enoyl-CoA hydratase (HADHA) in Felis catus

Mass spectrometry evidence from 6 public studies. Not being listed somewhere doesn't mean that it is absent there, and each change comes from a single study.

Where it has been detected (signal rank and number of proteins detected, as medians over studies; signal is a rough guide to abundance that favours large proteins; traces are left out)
- renal cortex  #24 of 2600 (1 study)
- renal medulla  #28 of 2400 (1 study)
- heart  #20 of 530 (1 study)
- oocytes  #160 of 3200 (1 study)
- brain  #120 of 1300 (1 study)
- skeletal muscle  #270 of 2100 (1 study)
- adipose tissue  #160 of 350 (1 study)
- connective tissue  #720 of 1800 (1 study)

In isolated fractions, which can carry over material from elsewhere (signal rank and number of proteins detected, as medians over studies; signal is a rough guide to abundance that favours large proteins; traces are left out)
- kidney, amyloid fibril extract  #8 of 390 (1 study)